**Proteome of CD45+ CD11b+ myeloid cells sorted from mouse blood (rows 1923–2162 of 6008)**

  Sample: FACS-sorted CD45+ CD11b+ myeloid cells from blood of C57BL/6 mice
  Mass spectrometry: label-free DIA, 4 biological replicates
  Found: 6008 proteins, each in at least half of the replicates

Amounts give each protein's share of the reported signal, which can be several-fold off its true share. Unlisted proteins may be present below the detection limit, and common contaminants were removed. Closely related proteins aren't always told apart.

  5'-3' exoribonuclease 2 (Xrn2) [Q9DBR1]	32 ppm
  non-specific serine/threonine protein kinase (Trp53rka) [Q5U452]	32 ppm
  FRY like transcription coactivator (Fryl) [F8VQ05]	32 ppm
  Carnitine O-palmitoyltransferase 1, liver isoform (Cpt1a) [P97742]	32 ppm
  Syntaxin-3 (Stx3) [Q64704]	32 ppm
  NEDD8-activating enzyme E1 regulatory subunit (Nae1) [Q8VBW6]	32 ppm
  Flotillin-2 (Flot2) [Q60634]	32 ppm
  Diphosphoinositol polyphosphate phosphohydrolase 2 (Nudt4) [Q8R2U6]	32 ppm
  Insulin-degrading enzyme (Ide) [Q8CGB9]	32 ppm
  NADH dehydrogenase [ubiquinone] 1 beta subcomplex subunit 4 (Ndufb4) [Q9CQC7]	32 ppm
  E3 ubiquitin-protein ligase MIB1 (Mib1) [Q80SY4]	32 ppm
  GPALPP motifs-containing protein 1 (Gpalpp1) [Q69ZC8]	32 ppm
  Lipid scramblase CLPTM1L (Clptm1l) [Q8BXA5]	32 ppm
  Triokinase/FMN cyclase (Tkfc) [Q8VC30]	31 ppm
  Myristoylated alanine-rich C-kinase substrate (Marcks) [P26645]	31 ppm
  Normal mucosa of esophagus-specific gene 1 protein (Nmes1) [Q810Q5]	31 ppm
  Choline transporter-like protein 2 (Slc44a2) [Q8BY89]	31 ppm
  Transcription factor BTF3 homolog 4 (Btf3l4) [Q9CQH7]	31 ppm
  Argininosuccinate lyase (Asl) [Q91YI0]	31 ppm
  Polypyrimidine tract-binding protein 2 (Ptbp2) [Q91Z31]	31 ppm
  Mothers against decapentaplegic homolog 4 (Smad4) [P97471]	31 ppm
  Uridine 5'-monophosphate synthase (Umps) [P13439]	31 ppm
  Phosphatidylcholine-sterol acyltransferase (Lcat) [P16301]	31 ppm
  Glutamate--cysteine ligase regulatory subunit (Gclm) [O09172]	31 ppm
  Junction plakoglobin (Jup) [Q02257]	31 ppm
  Phenylalanine--tRNA ligase beta subunit (Farsb) [Q9WUA2]	31 ppm
  Nuclear ubiquitous casein and cyclin-dependent kinase substrate 1 (Nucks1) [Q80XU3]	31 ppm
  Tubulin polymerization-promoting protein family member 3 (Tppp3) [Q9CRB6]	31 ppm
  DNA replication licensing factor MCM2 (Mcm2) [P97310]	31 ppm
  Inositol 1,4,5-trisphosphate-gated calcium channel ITPR2 (Itpr2) [Q9Z329]	31 ppm
  Myc-associated zinc finger protein (Maz) [A0A0U1RNL9]	31 ppm
  Protein PALS2 (Pals2) [Q9JLB0]	31 ppm
  Collagen triple helix repeat-containing protein 1 (Cthrc1) [Q9D1D6]	31 ppm
  Apoptotic chromatin condensation inducer in the nucleus (Acin1) [Q9JIX8]	31 ppm
  Trafficking protein particle complex subunit 14 (Trappc14) [Q3UTZ3]	31 ppm
  Pleiotropic regulator 1 (Plrg1) [Q922V4]	31 ppm
  Switch-associated protein 70 (Swap70) [Q6A028]	31 ppm
  Ran GTPase-activating protein 1 (Rangap1) [P46061]	31 ppm
  Voltage-gated hydrogen channel 1 (Hvcn1) [Q3U2S8]	31 ppm
  Rho guanine nucleotide exchange factor 10-like protein (Arhgef10l) [A2AWP8]	31 ppm
  Actin-like protein 6A (Actl6a) [Q9Z2N8]	31 ppm
  Cell cycle control protein 50A (Tmem30a) [Q8VEK0]	31 ppm
  Serrate RNA effector molecule homolog (Srrt) [Q99MR6]	30 ppm
  Exosome complex component 10 (Exosc10) [P56960]	30 ppm
  Tapasin-related protein (Tapbpl) [Q8VD31]	30 ppm
  Nesprin-3 (Syne3) [Q4FZC9]	30 ppm
  Short/branched chain specific acyl-CoA dehydrogenase, mitochondrial (Acadsb) [Q9DBL1]	30 ppm
  SWI/SNF complex subunit SMARCC2 (Smarcc2) [Q6PDG5]	30 ppm
  Arf-GAP with GTPase, ANK repeat and PH domain-containing protein 2 (Agap2) [A0A5F8MPB7]	30 ppm
  Caspase-1 (Casp1) [P29452]	30 ppm
  AP2-associated protein kinase 1 (Aak1) [Q3UHJ0]	30 ppm
  Proteasome subunit beta (Psmb9) [A0A0R4J256]	30 ppm
  Protein FAM3C (Fam3c) [Q91VU0]	30 ppm
  Ubiquitin conjugation factor E4 B (Ube4b) [Q9ES00]	30 ppm
  Ras-related protein Rab-31 (Rab31) [Q921E2]	30 ppm
  Pinin (Pnn) [O35691]	30 ppm
  Rho-associated protein kinase 2 (Rock2) [F8VPK5]	30 ppm
  Myeloid-derived growth factor (Mydgf) [Q9CPT4]	30 ppm
  Lon protease homolog, mitochondrial (Lonp1) [Q8CGK3]	30 ppm
  Glycerol-3-phosphate dehydrogenase 1-like protein (Gpd1l) [Q3ULJ0]	30 ppm
  Receptor-type tyrosine-protein phosphatase F (Ptprf) [A2A8L5]	30 ppm
  Complement component C1q receptor (Cd93) [O89103]	30 ppm
  Dual specificity mitogen-activated protein kinase kinase 1 (Map2k1) [P31938]	30 ppm
  Nuclear respiratory factor 1 (Nrf1) [Q3UXF4]	30 ppm
  Transmembrane 9 superfamily member 3 (Tm9sf3) [Q9ET30]	30 ppm
  Osteomodulin (Omd) [O35103]	30 ppm
  Splicing factor 3A subunit 2 (Sf3a2) [G3UVU2]	30 ppm
  Glycogen debranching enzyme (Agl) [F8VPN4]	30 ppm
  N-acylglucosamine 2-epimerase (Renbp) [P82343]	30 ppm
  U1 small nuclear ribonucleoprotein C (Snrpc) [Q62241]	30 ppm
  Protein phosphatase methylesterase 1 (Ppme1) [Q8BVQ5]	30 ppm
  RNA-binding protein 28 (Rbm28) [Q8CGC6]	30 ppm
  Sodium/potassium-transporting ATPase subunit alpha-3 (Atp1a3) [Q6PIC6]	29 ppm
  Sodium/nucleoside cotransporter 2 (Slc28a2) [O88627]	29 ppm
  Transcription elongation regulator 1 (Tcerg1) [Q8CGF7]	29 ppm
  Transcriptional repressor CTCF (Ctcf) [Q61164]	29 ppm
  Anaphase-promoting complex subunit 4 (Anapc4) [Q91W96]	29 ppm
  TBC1 domain family member 9B (Tbc1d9b) [Q5SVR0]	29 ppm
  Spermidine synthase (Srm) [Q64674]	29 ppm
  Nucleolar and coiled-body phosphoprotein 1 (Nolc1) [A0A286YDA2]	29 ppm
  Matrilin-4 (Matn4) [O89029]	29 ppm
  Kelch-like ECH-associated protein 1 (Keap1) [Q9Z2X8]	29 ppm
  E3 ubiquitin-protein ligase HECTD1 (Hectd1) [Q69ZR2]	29 ppm
  Tetraspanin-14 (Tspan14) [Q8QZY6]	29 ppm
  Mitochondrial glutamate carrier 1 (Slc25a22) [Q9D6M3]	29 ppm
  Adenosine deaminase (Ada) [P03958]	29 ppm
  Ceramide transfer protein (Cert1) [Q9EQG9]	29 ppm
  Dolichyl-phosphate beta-glucosyltransferase (Alg5) [Q9DB25]	29 ppm
  LETM1 domain-containing protein 1 (Letmd1) [Q924L1]	29 ppm
  Lysophospholipid acyltransferase 5 (Lpcat3) [Q91V01]	29 ppm
  Ras GTPase-activating protein 2 (Rasa2) [P58069]	29 ppm
  WASH complex subunit 5 (Washc5) [Q8C2E7]	29 ppm
  Ragulator complex protein LAMTOR1 (Lamtor1) [Q9CQ22]	29 ppm
  STE20-like serine/threonine-protein kinase (Slk) [O54988]	29 ppm
  Proline-serine-threonine phosphatase-interacting protein 2 (Pstpip2) [Q99M15]	29 ppm
  Ubiquitin-like protein ISG15 (Isg15) [Q64339]	29 ppm
  Dual specificity protein phosphatase 3 (Dusp3) [Q9D7X3]	29 ppm
  ATP-dependent zinc metalloprotease YME1L1 (Yme1l1) [O88967]	29 ppm
  DNA repair protein RAD50 (Rad50) [P70388]	29 ppm
  Solute carrier family 2, facilitated glucose transporter member 6 (Slc2a6) [Q3UDF0]	29 ppm
  Eukaryotic translation initiation factor 4 gamma 3 (Eif4g3) [Q80XI3]	29 ppm
  DNA-directed RNA polymerase II subunit RPB2 (Polr2b) [Q8CFI7]	29 ppm
  DnaJ heat shock protein family (Hsp40) member C13 (Dnajc13) [G3X922]	29 ppm
  Antigen peptide transporter 2 (Tap2) [P36371]	29 ppm
  Phosphatidylinositol 4,5-bisphosphate 3-kinase catalytic subunit gamma isoform (Pik3cg) [Q9JHG7]	29 ppm
  A-kinase anchor protein 8 (Akap8) [Q9DBR0]	29 ppm
  NAD-dependent protein deacetylase sirtuin-7 (Sirt7) [Q8BKJ9]	28 ppm
  Carnitine O-acetyltransferase (Crat) [P47934]	28 ppm
  Atlastin-3 (Atl3) [Q91YH5]	28 ppm
  Rab11 family-interacting protein 1 (Rab11fip1) [E9Q8L9]	28 ppm
  Ubiquitin carboxyl-terminal hydrolase 7 (Usp7) [E9PXY8]	28 ppm
  Alpha/beta hydrolase domain-containing protein 17B (Abhd17b) [Q7M759]	28 ppm
  FAT atypical cadherin 1 (Fat1) [A0A087WRT4]	28 ppm
  Apoptotic protease-activating factor 1 (Apaf1) [O88879]	28 ppm
  WAS/WASL-interacting protein family member 1 (Wipf1) [Q8K1I7]	28 ppm
  Importin subunit alpha-4 (Kpna3) [O35344]	28 ppm
  Dihydrolipoyllysine-residue acetyltransferase component of pyruvate dehydrogenase complex, mitochondrial (Dlat) [Q8BMF4]	28 ppm
  Target of EGR1 protein 1 (Toe1) [Q9D2E2]	28 ppm
  Protein unc-119 homolog A (Unc119) [Q9Z2R6]	28 ppm
  GA-binding protein alpha chain (Gabpa) [Q00422]	28 ppm
  GRIP and coiled-coil domain-containing protein 1 (Gcc1) [Q9D4H2]	28 ppm
  Bromodomain-containing protein 3 (Brd3) [Q8K2F0]	28 ppm
  Translationally-controlled tumor protein (Tpt1) [P63028]	28 ppm
  Adenylyltransferase and sulfurtransferase MOCS3 (Mocs3) [A2BDX3]	28 ppm
  Programmed cell death protein 4 (Pdcd4) [Q61823]	28 ppm
  Microtubule-associated protein 4 (Map4) [P27546]	28 ppm
  Adhesion G protein-coupled receptor E5 (Adgre5) [Q9Z0M6]	28 ppm
  DNA (cytosine-5)-methyltransferase 3A (Dnmt3a) [O88508]	28 ppm
  Protein FRG1 (Frg1) [P97376]	28 ppm
  Thy-1 membrane glycoprotein (Thy1) [P01831]	28 ppm
  Gamma-tubulin complex component 3 (Tubgcp3) [P58854]	28 ppm
  Phosphatidylinositol 4-kinase type 2-alpha (Pi4k2a) [Q2TBE6]	28 ppm
  CapZ-interacting protein (Rcsd1) [Q3UZA1]	28 ppm
  N-acetyllactosaminide beta-1,3-N-acetylglucosaminyltransferase 2 (B3GNT2) [Q9Z222]	28 ppm
  Serine-threonine kinase receptor-associated protein (Strap) [Q9Z1Z2]	28 ppm
  AP-1 complex subunit sigma-1A (Ap1s1) [P61967]	28 ppm
  S-methyl-5'-thioadenosine phosphorylase (Mtap) [Q9CQ65]	28 ppm
  Caldesmon 1 (Cald1) [E9Q0M9]	28 ppm
  Collagen alpha-1(V) chain (Col5a1) [O88207]	27 ppm
  Centromere protein O (Cenpo) [Q8K015]	27 ppm
  ADP-ribosylation factor-like protein 3 (Arl3) [Q9WUL7]	27 ppm
  CD9 antigen (Cd9) [P40240]	27 ppm
  NADH dehydrogenase [ubiquinone] 1 alpha subcomplex subunit 8 (Ndufa8) [Q9DCJ5]	27 ppm
  Choline dehydrogenase, mitochondrial (Chdh) [Q8BJ64]	27 ppm
  Golgin subfamily A member 7 (Golga7) [Q91W53]	27 ppm
  General transcription factor 3C polypeptide 1 (Gtf3c1) [Q8K284]	27 ppm
  Carbonic anhydrase 1 (Ca1) [P13634]	27 ppm
  Olfactomedin-like protein 2B (Olfml2b) [Q3V1G4]	27 ppm
  Mitochondrial import receptor subunit TOM70 (Tomm70) [Q9CZW5]	27 ppm
  Luc7-like protein 3 (Luc7l3) [Q5SUF2]	27 ppm
  DNA-binding protein SATB1 (Satb1) [Q60611]	27 ppm
  Immunoglobulin superfamily member 6 (Igsf6) [P0C6B7]	27 ppm
  Prolyl 4-hydroxylase subunit alpha-1 (P4ha1) [Q60715]	27 ppm
  Brefeldin A-inhibited guanine nucleotide-exchange protein 1 (Arfgef1) [G3X9K3]	27 ppm
  Golgi apparatus protein 1 (Glg1) [Q61543]	27 ppm
  Protein transport protein Sec31A (Sec31a) [Q3UPL0]	27 ppm
  Epididymis-specific alpha-mannosidase (Man2b2) [O54782]	27 ppm
  Interleukin-1 receptor-associated kinase 4 (Irak4) [Q8R4K2]	27 ppm
  Density-regulated protein (Denr) [Q9CQJ6]	27 ppm
  High mobility group protein B3 (Hmgb3) [O54879]	27 ppm
  Sorting nexin (Snx18) [Q8C788]	27 ppm
  Nuclear factor NF-kappa-B p105 subunit (Nfkb1) [P25799]	27 ppm
  Oxysterol-binding protein-related protein 8 (Osbpl8) [B9EJ86]	27 ppm
  Serine/threonine-protein kinase N1 (Pkn1) [P70268]	27 ppm
  Phosphatidylinositol 3-kinase catalytic subunit type 3 (Pik3c3) [Q6PF93]	27 ppm
  Syntaxin-binding protein 5 (Stxbp5) [Q8K400]	27 ppm
  NADH-cytochrome b5 reductase 3 (Cyb5r3) [Q9DCN2]	27 ppm
  DNA polymerase alpha catalytic subunit (Pola1) [P33609]	27 ppm
  Ubiquitin carboxyl-terminal hydrolase 30 (Usp30) [A0A0G2JDF7]	27 ppm
  Cerebellin-4 (Cbln4) [Q8BME9]	27 ppm
  Deoxyribonuclease-1-like 1 (Dnase1l1) [Q9D7J6]	27 ppm
  E3 ubiquitin-protein ligase BRE1A (Rnf20) [Q5DTM8]	27 ppm
  ADP-ribosylation factor GTPase-activating protein 1 (Arfgap1) [Q9EPJ9]	27 ppm
  Tumor necrosis factor receptor superfamily member 21 (Tnfrsf21) [Q9EPU5]	27 ppm
  Charged multivesicular body protein 1B1 (Chmp1b1) [Q99LU0]	27 ppm
  Protein argonaute-2 (Ago2) [Q8CJG0]	27 ppm
  Vascular endothelial growth factor receptor 3 (Flt4) [P35917]	27 ppm
  mRNA cap guanine-N(7) methyltransferase (Rnmt) [Q9D0L8]	26 ppm
  SEC24 homolog C, COPII coat complex component (Sec24c) [A0A286YDI8]	26 ppm
  Dolichyl-diphosphooligosaccharide--protein glycosyltransferase subunit MAGT1 (Magt1) [Q9CQY5]	26 ppm
  GDP-L-fucose synthase (Gfus) [P23591]	26 ppm
  FK506-binding protein 15 (Fkbp15) [Q6P9Q6]	26 ppm
  Tyrosine-protein phosphatase non-receptor type substrate 1 (Sirpb1b) [A0A0A6YXN8]	26 ppm
  Inosine-5'-monophosphate dehydrogenase 2 (Impdh2) [P24547]	26 ppm
  Hydroxymethylglutaryl-CoA lyase, mitochondrial (Hmgcl) [P38060]	26 ppm
  Protein FAM32A (Fam32a) [Q9CR80]	26 ppm
  Vacuolar protein sorting-associated protein 33B (Vps33b) [P59016]	26 ppm
  Angiopoietin-related protein 2 (Angptl2) [Q9R045]	26 ppm
  Phosphatidylinositol 4,5-bisphosphate 3-kinase catalytic subunit beta isoform (Pik3cb) [Q8BTI9]	26 ppm
  Ras-related protein Rab-5A (Rab5a) [Q9CQD1]	26 ppm
  Proteasome subunit beta type-7 (Psmb7) [P70195]	26 ppm
  Ectonucleoside triphosphate diphosphohydrolase 1 (Entpd1) [P55772]	26 ppm
  NADH dehydrogenase [ubiquinone] 1 beta subcomplex subunit 10 (Ndufb10) [Q9DCS9]	26 ppm
  Zinc finger protein ubi-d4 (Dpf2) [Q61103]	26 ppm
  Synaptophysin like 1 (Sypl1) [D6RFU9]	26 ppm
  Isocitrate dehydrogenase [NAD] subunit alpha, mitochondrial (Idh3a) [Q9D6R2]	26 ppm
  Granulocyte-macrophage colony-stimulating factor receptor subunit alpha (Csf2ra) [Q00941]	26 ppm
  E3 ubiquitin-protein ligase ARIH2 (Arih2) [Q9Z1K6]	26 ppm
  Translin (Tsn) [Q62348]	26 ppm
  thioredoxin-disulfide reductase (NADPH) (Txnrd2) [A0A0U1RQA4]	26 ppm
  Phosphoglucomutase-like protein 5 (Pgm5) [Q8BZF8]	26 ppm, seen in 3 of 4
  Protein polybromo-1 (Pbrm1) [Q8BSQ9]	26 ppm
  Inorganic pyrophosphatase (Ppa1) [Q9D819]	26 ppm
  Large ribosomal subunit protein eL43 (Rpl37a) [P61514]	26 ppm
  Tyrosine-protein phosphatase non-receptor type 2 (Ptpn2) [Q06180]	26 ppm
  Cullin-4B (Cul4b) [A2A432]	26 ppm
  Rab proteins geranylgeranyltransferase component A 1 (Chm) [Q9QXG2]	26 ppm
  Far upstream element-binding protein 2 (Khsrp) [Q3U0V1]	26 ppm
  Developmentally-regulated GTP-binding protein 2 (Drg2) [Q9QXB9]	26 ppm
  Phosphatidylinositol-3,5-bisphosphate 3-phosphatase MTMR6 (Mtmr6) [Q8VE11]	26 ppm
  Nidogen-1 (Nid1) [P10493]	26 ppm
  Cytochrome c oxidase subunit 5A, mitochondrial (Cox5a) [P12787]	26 ppm
  Neurexin-1 (Nrxn1) [Q9CS84]	26 ppm
  R86 (Serpinb9b) [Q9DAV6]	26 ppm
  Extracellular serine/threonine protein kinase FAM20C (Fam20c) [Q5MJS3]	26 ppm
  5'-AMP-activated protein kinase catalytic subunit alpha-1 (Prkaa1) [Q5EG47]	26 ppm
  PDZ and LIM domain protein 2 (Pdlim2) [Q8R1G6]	25 ppm
  Cysteine-rich protein 2 (Crip2) [Q9DCT8]	25 ppm
  SR-related and CTD-associated factor 8 (Scaf8) [Q6DID3]	25 ppm
  Charged multivesicular body protein 3 (Chmp3) [Q9CQ10]	25 ppm
  Gamma-parvin (Parvg) [Q9ERD8]	25 ppm
  Kinesin-like protein KIF2A (Kif2a) [P28740]	25 ppm
  Ectonucleotide pyrophosphatase/phosphodiesterase family member 1 (Enpp1) [P06802]	25 ppm
  Diacylglycerol O-acyltransferase 1 (Dgat1) [Q9Z2A7]	25 ppm
  Ciliary neurotrophic factor receptor subunit alpha (Cntfr) [O88507]	25 ppm
  General vesicular transport factor p115 (Uso1) [Q9Z1Z0]	25 ppm
  AT-rich interactive domain-containing protein 3A (Arid3a) [Q62431]	25 ppm
  Protein mono-ADP-ribosyltransferase PARP3 (Parp3) [Q3ULW8]	25 ppm
  ER membrane protein complex subunit 6 (Emc6) [Q9CQW0]	25 ppm
  RNA-binding protein 12 (Rbm12) [Q8R4X3]	25 ppm
  Vacuolar protein sorting-associated protein 4A (Vps4a) [Q8VEJ9]	25 ppm
  Parafibromin (Cdc73) [Q8JZM7]	25 ppm
  Elongator complex protein 3 (Elp3) [Q9CZX0]	25 ppm
  Vacuolar protein-sorting-associated protein 36 (Vps36) [Q91XD6]	25 ppm
  NAD kinase 2, mitochondrial (Nadk2) [Q8C5H8]	25 ppm
  3-hydroxyisobutyryl-CoA hydrolase, mitochondrial (Hibch) [Q8QZS1]	25 ppm
  Nucleoporin 205 (Nup205) [A0A0J9YUD5]	25 ppm
  Transmembrane protein 33 (Tmem33) [Q9CR67]	25 ppm
  Cleavage stimulation factor subunit 3 (Cstf3) [Q99LI7]	25 ppm
  Cytohesin-1 (Cyth1) [Q9QX11]	25 ppm